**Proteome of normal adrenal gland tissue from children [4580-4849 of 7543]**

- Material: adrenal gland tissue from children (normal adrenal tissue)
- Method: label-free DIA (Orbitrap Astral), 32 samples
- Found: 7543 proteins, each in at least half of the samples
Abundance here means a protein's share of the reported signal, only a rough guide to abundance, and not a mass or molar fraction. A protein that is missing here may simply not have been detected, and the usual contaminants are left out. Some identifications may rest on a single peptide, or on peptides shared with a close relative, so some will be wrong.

| Gene | Name | Share (ppm) | Found in |
| --- | --- | --- | --- |
| HEMK2 | Methyltransferase HEMK2 | 19 | 31/32 |
| CCZ1B/CCZ1 | Vacuolar fusion protein CCZ1 homolog B | 19 | 30/32 |
| OXA1L | Mitochondrial inner membrane protein OXA1L | 19 | 26/32 |
| DHX57 | Putative ATP-dependent RNA helicase DHX57 | 19 | 32/32 |
| C3orf33 | Protein C3orf33 | 19 | 23/32 |
| TRMT6 | tRNA (adenine(58)-N(1))-methyltransferase non-catalytic subunit TRM6 | 19 | 31/32 |
| PRKRA | Interferon-inducible double-stranded RNA-dependent protein kinase activator A | 19 | 31/32 |
| PRKD2 | Serine/threonine-protein kinase D2 | 19 | 31/32 |
| GLMN | Glomulin | 19 | 31/32 |
| PALD1 | Paladin | 19 | 30/32 |
| SLC4A4 | Electrogenic sodium bicarbonate cotransporter 1 | 19 | 18/32 |
| MOCOS | Molybdenum cofactor sulfurase | 19 | 30/32 |
| CACHD1 | VWFA and cache domain-containing protein 1 | 19 | 30/32 |
| PEX11B | Peroxisomal membrane protein 11B | 19 | 31/32 |
| ZGPAT | Zinc finger CCCH-type with G patch domain-containing protein | 19 | 30/32 |
| KHDRBS2 | KH domain-containing, RNA-binding, signal transduction-associated protein 2 | 19 | 20/32 |
| DNAJB12 | DnaJ homolog subfamily B member 12 | 19 | 30/32 |
| F5 | Coagulation factor V | 19 | 32/32 |
| SMPD4 | Sphingomyelin phosphodiesterase 4 | 19 | 32/32 |
| ABHD4 | (Lyso)-N-acylphosphatidylethanolamine lipase | 19 | 26/32 |
| DNAJC1 | DnaJ homolog subfamily C member 1 | 19 | 31/32 |
| IGLV8-61 | Immunoglobulin lambda variable 8-61 | 19 | 30/32 |
| SMAP | Small acidic protein | 19 | 32/32 |
| ZNFX1 | NFX1-type zinc finger-containing protein 1 | 19 | 31/32 |
| SPG11 | Spatacsin | 19 | 31/32 |
| IGHG3 | Immunoglobulin heavy constant gamma 3 | 19 | 31/32 |
| TRABD | TraB domain-containing protein | 19 | 26/32 |
| IGHV1-3 | Immunoglobulin heavy variable 1-3 | 19 | 25/32 |
| DPY19L3 | Protein C-mannosyl-transferase DPY19L3 | 19 | 28/32 |
| MCM3 | DNA replication licensing factor MCM3 | 19 | 32/32 |
| SUGCT | Succinyl-CoA:glutarate CoA-transferase | 19 | 26/32 |
| MBD2 | Methyl-CpG-binding domain protein 2 | 18 | 32/32 |
| RPS6KA1 | Ribosomal protein S6 kinase alpha-1 | 18 | 32/32 |
| NCAM2 | Neural cell adhesion molecule 2 | 18 | 26/32 |
| STK11IP | Serine/threonine-protein kinase 11-interacting protein | 18 | 32/32 |
| FOXK2 | Forkhead box protein K2 | 18 | 27/32 |
| NME6 | Nucleoside diphosphate kinase 6 | 18 | 32/32 |
| CEP41 | Centrosomal protein of 41 kDa | 18 | 32/32 |
| PRRX1 | Paired mesoderm homeobox protein 1 | 18 | 26/32 |
| ARMCX2 | Armadillo repeat-containing X-linked protein 2 | 18 | 30/32 |
| INTS10 | Integrator complex subunit 10 | 18 | 32/32 |
| TRIM22 | E3 ubiquitin-protein ligase TRIM22 | 18 | 32/32 |
| SERAC1 | Protein SERAC1 | 18 | 30/32 |
| PIKFYVE | 1-phosphatidylinositol 3-phosphate 5-kinase | 18 | 31/32 |
| RHBDD1 | Rhomboid-related protein 4 | 18 | 26/32 |
| EPN1 | Epsin-1 | 18 | 31/32 |
| CISD1 | CDGSH iron-sulfur domain-containing protein 1 | 18 | 32/32 |
| NEK1 | Serine/threonine-protein kinase Nek1 | 18 | 31/32 |
| CDV3 | Protein CDV3 homolog | 18 | 31/32 |
| DPEP1 | Dipeptidase 1 | 18 | 25/32 |
| CARNMT1 | Carnosine N-methyltransferase | 18 | 30/32 |
| MAPKAPK5 | MAP kinase-activated protein kinase 5 | 18 | 28/32 |
| CD36 | Platelet glycoprotein 4 | 18 | 29/32 |
| RALYL | RNA-binding Raly-like protein | 18 | 27/32 |
| MORC2 | ATPase MORC2 | 18 | 31/32 |
| IFT74 | Intraflagellar transport protein 74 homolog | 18 | 32/32 |
| TBC1D20 | TBC1 domain family member 20 | 18 | 32/32 |
| CPS1 | Carbamoyl-phosphate synthase [ammonia], mitochondrial | 18 | 22/32 |
| SIDT2 | SID1 transmembrane family member 2 | 18 | 30/32 |
| SHANK3 | SH3 and multiple ankyrin repeat domains protein 3 | 18 | 30/32 |
| QPCT | Glutaminyl-peptide cyclotransferase | 18 | 27/32 |
| SCD | Stearoyl-CoA desaturase | 18 | 26/32 |
| MRM3 | rRNA methyltransferase 3, mitochondrial | 18 | 32/32 |
| ASAP3 | Arf-GAP with SH3 domain, ANK repeat and PH domain-containing protein 3 | 18 | 31/32 |
| TRIM65 | E3 ubiquitin-protein ligase TRIM65 | 18 | 31/32 |
| NUDT14 | Uridine diphosphate glucose pyrophosphatase NUDT14 | 18 | 27/32 |
| B3GALT6 | Beta-1,3-galactosyltransferase 6 | 18 | 32/32 |
| BID | BH3-interacting domain death agonist | 18 | 32/32 |
| ARHGAP6 | Rho GTPase-activating protein 6 | 18 | 27/32 |
| ELP2 | Elongator complex protein 2 | 18 | 31/32 |
| MMTAG2 | Multiple myeloma tumor-associated protein 2 | 18 | 26/32 |
| SDAD1 | Protein SDA1 homolog | 18 | 30/32 |
| GGA3 | ADP-ribosylation factor-binding protein GGA3 | 18 | 31/32 |
| RBM15B | Putative RNA-binding protein 15B | 18 | 31/32 |
| CTTNBP2NL | CTTNBP2 N-terminal-like protein | 18 | 28/32 |
| TMEM120A | Transmembrane protein 120A | 18 | 31/32 |
| DHRS7B | Dehydrogenase/reductase SDR family member 7B | 18 | 31/32 |
| PARG | Poly(ADP-ribose) glycohydrolase | 18 | 31/32 |
| BORCS6 | BLOC-1-related complex subunit 6 | 18 | 32/32 |
| SAP18 | Histone deacetylase complex subunit SAP18 | 18 | 31/32 |
| SLC38A10 | Solute carrier family 38 member 10 | 18 | 31/32 |
| PARN | Poly(A)-specific ribonuclease PARN | 18 | 31/32 |
| MRPS11 | Small ribosomal subunit protein uS11m | 18 | 32/32 |
| ADHFE1 | Hydroxyacid-oxoacid transhydrogenase, mitochondrial | 18 | 20/32 |
| RAD18 | E3 ubiquitin-protein ligase RAD18 | 18 | 17/32 |
| LPIN1 | Phosphatidate phosphatase LPIN1 | 18 | 31/32 |
| BCL9L | B-cell CLL/lymphoma 9-like protein | 18 | 30/32 |
| RDH13 | Retinol dehydrogenase 13 | 18 | 32/32 |
| EFHD1 | EF-hand domain-containing protein D1 | 18 | 31/32 |
| MRPL53 | Large ribosomal subunit protein mL53 | 18 | 29/32 |
| TOMM7 | Mitochondrial import receptor subunit TOM7 homolog | 18 | 27/32 |
| CXorf38 | Uncharacterized protein CXorf38 | 18 | 31/32 |
| ATXN2L | Ataxin-2-like protein | 18 | 32/32 |
| RTN4IP1 | NAD(P)H oxidoreductase RTN4IP1, mitochondrial | 18 | 32/32 |
| PSME3IP1 | PSME3-interacting protein | 18 | 30/32 |
| MRPS5 | Small ribosomal subunit protein uS5m | 18 | 31/32 |
| PAXBP1 | PAX3- and PAX7-binding protein 1 | 18 | 31/32 |
| CNOT6L | CCR4-NOT transcription complex subunit 6-like | 18 | 31/32 |
| HRAS | GTPase HRas | 18 | 28/32 |
| NUBPL | Iron-sulfur cluster transfer protein NUBPL | 18 | 31/32 |
| CDC16 | Cell division cycle protein 16 homolog | 18 | 32/32 |
| KAT7 | Histone acetyltransferase KAT7 | 18 | 32/32 |
| RERG | Ras-related and estrogen-regulated growth inhibitor | 18 | 31/32 |
| PLVAP | Plasmalemma vesicle-associated protein | 18 | 30/32 |
| ZNF346 | Zinc finger protein 346 | 18 | 30/32 |
| PANK2 | Pantothenate kinase 2, mitochondrial | 18 | 32/32 |
| NHLRC3 | NHL repeat-containing protein 3 | 18 | 30/32 |
| OAF | Out at first protein homolog | 18 | 31/32 |
| KRR1 | KRR1 small subunit processome component homolog | 18 | 25/32 |
| GMEB2 | Glucocorticoid modulatory element-binding protein 2 | 18 | 32/32 |
| KIF1C | Kinesin-like protein KIF1C | 18 | 27/32 |
| CYBB | NADPH oxidase 2 | 18 | 30/32 |
| HLA-DMA | HLA class II histocompatibility antigen, DM alpha chain | 18 | 28/32 |
| PSEN1 | Presenilin-1 | 18 | 32/32 |
| MRTO4 | mRNA turnover protein 4 homolog | 18 | 30/32 |
| PCSK9 | Proprotein convertase subtilisin/kexin type 9 | 18 | 28/32 |
| GALNT15 | Polypeptide N-acetylgalactosaminyltransferase 15 | 18 | 21/32 |
| MCM5 | DNA replication licensing factor MCM5 | 18 | 27/32 |
| TATDN1 | Deoxyribonuclease TATDN1 | 18 | 31/32 |
| TTN | Titin | 18 | 32/32 |
| IGHA2 | Immunoglobulin heavy constant alpha 2 | 18 | 25/32 |
| TRMU | Mitochondrial tRNA-specific 2-thiouridylase 1 | 18 | 30/32 |
| ASDURF | ASNSD1 upstream open reading frame protein | 18 | 30/32 |
| TEX2 | Testis-expressed protein 2 | 18 | 30/32 |
| BAG5 | BAG family molecular chaperone regulator 5 | 18 | 31/32 |
| GALNT3 | Polypeptide N-acetylgalactosaminyltransferase 3 | 18 | 31/32 |
| CAND2 | Cullin-associated NEDD8-dissociated protein 2 | 18 | 31/32 |
| ATP11A | Phospholipid-transporting ATPase IH | 18 | 32/32 |
| PLRG1 | Pleiotropic regulator 1 | 18 | 32/32 |
| DHRS4 | Dehydrogenase/reductase SDR family member 4 | 18 | 30/32 |
| QRICH1 | Transcriptional regulator QRICH1 | 18 | 31/32 |
| NOL6 | Nucleolar protein 6 | 18 | 32/32 |
| ZYG11B | Protein zyg-11 homolog B | 18 | 32/32 |
| ANO8 | Anoctamin-8 | 18 | 32/32 |
| LRRC8D | Volume-regulated anion channel subunit LRRC8D | 18 | 31/32 |
| XRCC4 | DNA repair protein XRCC4 | 18 | 26/32 |
| GTF3C5 | General transcription factor 3C polypeptide 5 | 18 | 32/32 |
| SLC39A10 | Zinc transporter ZIP10 | 18 | 30/32 |
| ZNF185 | Zinc finger protein 185 | 18 | 31/32 |
| COA7 | Cytochrome c oxidase assembly factor 7 | 18 | 32/32 |
| LOXL3 | Lysyl oxidase homolog 3 | 18 | 30/32 |
| MAP2K4 | Dual specificity mitogen-activated protein kinase kinase 4 | 18 | 30/32 |
| PYCR2 | Pyrroline-5-carboxylate reductase 2 | 18 | 32/32 |
| MAN2A2 | Alpha-mannosidase 2x | 18 | 31/32 |
| HPF1 | Histone PARylation factor 1 | 18 | 31/32 |
| ISCU | Iron-sulfur cluster assembly enzyme ISCU | 18 | 27/32 |
| DCLK2 | Serine/threonine-protein kinase DCLK2 | 18 | 29/32 |
| PHF23 | PHD finger protein 23 | 18 | 27/32 |
| ANKLE2 | Ankyrin repeat and LEM domain-containing protein 2 | 18 | 30/32 |
| IGLV3-19 | Immunoglobulin lambda variable 3-19 | 18 | 29/32 |
| CIAO2A | Cytosolic iron-sulfur assembly component 2A | 18 | 32/32 |
| ITGAX | Integrin alpha-X | 18 | 30/32 |
| INTS5 | Integrator complex subunit 5 | 18 | 31/32 |
| UST | Uronyl 2-sulfotransferase | 18 | 29/32 |
| MTHFR | Methylenetetrahydrofolate reductase (NADPH) | 18 | 32/32 |
| ZSCAN18 | Zinc finger and SCAN domain-containing protein 18 | 18 | 30/32 |
| SRGN | Serglycin | 18 | 30/32 |
| CDKAL1 | Threonylcarbamoyladenosine tRNA methylthiotransferase | 18 | 31/32 |
| ZC3HC1 | Zinc finger C3HC-type protein 1 | 18 | 32/32 |
| PPP2R2D | Serine/threonine-protein phosphatase 2A 55 kDa regulatory subunit B delta isoform | 18 | 29/32 |
| ADA | Adenosine deaminase | 18 | 31/32 |
| ERBIN | Erbin | 18 | 31/32 |
| PRXL2B | Prostamide/prostaglandin F synthase | 18 | 31/32 |
| C1QTNF5 | Complement C1q tumor necrosis factor-related protein 5 | 18 | 27/32 |
| NCF4 | Neutrophil cytosol factor 4 | 18 | 32/32 |
| HLCS | Biotin--protein ligase | 18 | 27/32 |
| GALT | Galactose-1-phosphate uridylyltransferase | 18 | 32/32 |
| PLEKHA1 | Pleckstrin homology domain-containing family A member 1 | 18 | 32/32 |
| GFOD1 | Glucose-fructose oxidoreductase domain-containing protein 1 | 18 | 29/32 |
| TBCK | TBC domain-containing protein kinase-like protein | 18 | 32/32 |
| OTUD4 | OTU domain-containing protein 4 | 18 | 31/32 |
| GSTM5 | Glutathione S-transferase Mu 5 | 18 | 26/32 |
| LSM1 | U6 snRNA-associated Sm-like protein LSm1 | 18 | 32/32 |
| EXOSC2 | Exosome complex component RRP4 | 18 | 31/32 |
| CWF19L1 | CWF19-like protein 1 | 18 | 32/32 |
| ANKRD13A | Ankyrin repeat domain-containing protein 13A | 18 | 32/32 |
| INHA | Inhibin alpha chain | 18 | 23/32 |
| DENND1A | DENN domain-containing protein 1A | 18 | 32/32 |
| CEP170 | Centrosomal protein of 170 kDa | 18 | 31/32 |
| EFL1 | Elongation factor-like GTPase 1 | 18 | 32/32 |
| MPDZ | Multiple PDZ domain protein | 18 | 29/32 |
| KIF5C | Kinesin heavy chain isoform 5C | 18 | 25/32 |
| ITFG2 | KICSTOR complex protein ITFG2 | 18 | 27/32 |
| RILP | Rab-interacting lysosomal protein | 18 | 31/32 |
| RGS10 | Regulator of G-protein signaling 10 | 18 | 31/32 |
| LOXL1 | Lysyl oxidase homolog 1 | 18 | 30/32 |
| RETN | Resistin | 18 | 27/32 |
| PXMP4 | Peroxisomal membrane protein 4 | 17 | 32/32 |
| EVI5 | Ecotropic viral integration site 5 protein homolog | 17 | 32/32 |
| CTSL | Procathepsin L | 17 | 27/32 |
| HMCN2 | Hemicentin-2 | 17 | 30/32 |
| GUCY1A2 | Guanylate cyclase soluble subunit alpha-2 | 17 | 31/32 |
| PSD3 | PH and SEC7 domain-containing protein 3 | 17 | 29/32 |
| PIK3R2 | Phosphatidylinositol 3-kinase regulatory subunit beta | 17 | 30/32 |
| NEDD4 | E3 ubiquitin-protein ligase NEDD4 | 17 | 31/32 |
| TRAPPC9 | Trafficking protein particle complex subunit 9 | 17 | 32/32 |
| UVRAG | UV radiation resistance-associated gene protein | 17 | 31/32 |
| RAB20 | Ras-related protein Rab-20 | 17 | 31/32 |
| POLR3C | DNA-directed RNA polymerase III subunit RPC3 | 17 | 30/32 |
| NDUFAF6 | NADH dehydrogenase (ubiquinone) complex I, assembly factor 6 | 17 | 29/32 |
| LMO7 | LIM domain only protein 7 | 17 | 30/32 |
| ALPL | Alkaline phosphatase, tissue-nonspecific isozyme | 17 | 31/32 |
| TLE3 | Transducin-like enhancer protein 3 | 17 | 31/32 |
| SNTA1 | Alpha-1-syntrophin | 17 | 31/32 |
| FBXO4 | F-box only protein 4 | 17 | 30/32 |
| MYCT1 | Myc target protein 1 | 17 | 28/32 |
| RINT1 | RAD50-interacting protein 1 | 17 | 32/32 |
| ERCC2 | General transcription and DNA repair factor IIH helicase subunit XPD | 17 | 32/32 |
| PDE8A | High affinity cAMP-specific and IBMX-insensitive 3',5'-cyclic phosphodiesterase 8A | 17 | 32/32 |
| SCO2 | Protein SCO2 homolog, mitochondrial | 17 | 29/32 |
| CCDC8 | Coiled-coil domain-containing protein 8 | 17 | 30/32 |
| VPS50 | Syndetin | 17 | 32/32 |
| ZNRD2 | Protein ZNRD2 | 17 | 30/32 |
| PEX11G | Peroxisomal membrane protein 11C | 17 | 23/32 |
| MZT1 | Mitotic-spindle organizing protein 1 | 17 | 28/32 |
| PPIL2 | RING-type E3 ubiquitin-protein ligase PPIL2 | 17 | 31/32 |
| NUCKS1 | Nuclear ubiquitous casein and cyclin-dependent kinase substrate 1 | 17 | 31/32 |
| NHEJ1 | Non-homologous end-joining factor 1 | 17 | 29/32 |
| UBAP2 | Ubiquitin-associated protein 2 | 17 | 28/32 |
| CCDC18 | Coiled-coil domain-containing protein 18 | 17 | 20/32 |
| CHTOP | Chromatin target of PRMT1 protein | 17 | 32/32 |
| GTF2E1 | General transcription factor IIE subunit 1 | 17 | 31/32 |
| TRAPPC11 | Trafficking protein particle complex subunit 11 | 17 | 32/32 |
| FGGY | FGGY carbohydrate kinase domain-containing protein | 17 | 31/32 |
| MAP3K6 | Mitogen-activated protein kinase kinase kinase 6 | 17 | 31/32 |
| ANAPC2 | Anaphase-promoting complex subunit 2 | 17 | 31/32 |
| PAFAH2 | Platelet-activating factor acetylhydrolase 2, cytoplasmic | 17 | 29/32 |
| HECTD4 | Probable E3 ubiquitin-protein ligase HECTD4 | 17 | 29/32 |
| UEVLD | Ubiquitin-conjugating enzyme E2 variant 3 | 17 | 31/32 |
| JUND | Transcription factor JunD | 17 | 31/32 |
| ECSIT | Evolutionarily conserved signaling intermediate in Toll pathway, mitochondrial | 17 | 31/32 |
| PTRH1 | Peptidyl-tRNA hydrolase | 17 | 30/32 |
| DNAJC21 | DnaJ homolog subfamily C member 21 | 17 | 25/32 |
| RICTOR | Rapamycin-insensitive companion of mTOR | 17 | 32/32 |
| ADGRL3 | Adhesion G protein-coupled receptor L3 | 17 | 29/32 |
| TAOK2 | Serine/threonine-protein kinase TAO2 | 17 | 32/32 |
| GBA2 | Non-lysosomal glucosylceramidase | 17 | 26/32 |
| FCN2 | Ficolin-2 | 17 | 28/32 |
| PTPN9 | Tyrosine-protein phosphatase non-receptor type 9 | 17 | 32/32 |
| ZBTB20 | Zinc finger and BTB domain-containing protein 20 | 17 | 32/32 |
| INTS6 | Integrator complex subunit 6 | 17 | 32/32 |
| TSC22D3 | TSC22 domain family protein 3 | 17 | 27/32 |
| UHRF2 | E3 ubiquitin-protein ligase UHRF2 | 17 | 30/32 |
| ARHGAP35 | Rho GTPase-activating protein 35 | 17 | 32/32 |
| CHD1L | Chromodomain-helicase-DNA-binding protein 1-like | 17 | 32/32 |
| DCP1B | mRNA-decapping enzyme 1B | 17 | 31/32 |
| EP300 | Histone acetyltransferase p300 | 17 | 31/32 |
| CUX1 | Protein CASP | 17 | 32/32 |
| GOSR1 | Golgi SNAP receptor complex member 1 | 17 | 31/32 |
| MSH3 | DNA mismatch repair protein Msh3 | 17 | 30/32 |
| TSSC4 | U5 small nuclear ribonucleoprotein TSSC4 | 17 | 26/32 |
| FBP1 | Fructose-1,6-bisphosphatase 1 | 17 | 30/32 |
| TMEM94 | Transmembrane protein 94 | 17 | 29/32 |
| RRS1 | Ribosome biogenesis regulatory protein homolog | 17 | 30/32 |
| MTX3 | Metaxin-3 | 17 | 30/32 |
| NCOA7 | Nuclear receptor coactivator 7 | 17 | 31/32 |
| PHLDB2 | Pleckstrin homology-like domain family B member 2 | 17 | 30/32 |
| RAB11FIP5 | Rab11 family-interacting protein 5 | 17 | 31/32 |
| FGFR1OP2 | FGFR1 oncogene partner 2 | 17 | 32/32 |
| PARS2 | Probable proline--tRNA ligase, mitochondrial | 17 | 29/32 |
| IGHD | Immunoglobulin heavy constant delta | 17 | 19/32 |
| CHPF2 | Chondroitin sulfate glucuronyltransferase | 17 | 32/32 |
| NDUFA8 | NADH dehydrogenase [ubiquinone] 1 alpha subcomplex subunit 8 | 17 | 31/32 |
| URI1 | Unconventional prefoldin RPB5 interactor 1 | 17 | 31/32 |
| SF3A2 | Splicing factor 3A subunit 2 | 17 | 32/32 |
| CAMSAP2 | Calmodulin-regulated spectrin-associated protein 2 | 17 | 31/32 |
| CDK8 | Cyclin-dependent kinase 8 | 17 | 30/32 |
| ARHGAP12 | Rho GTPase-activating protein 12 | 17 | 30/32 |
| ARHGAP4 | Rho GTPase-activating protein 4 | 17 | 31/32 |
| CNOT7 | CCR4-NOT transcription complex subunit 7 | 17 | 32/32 |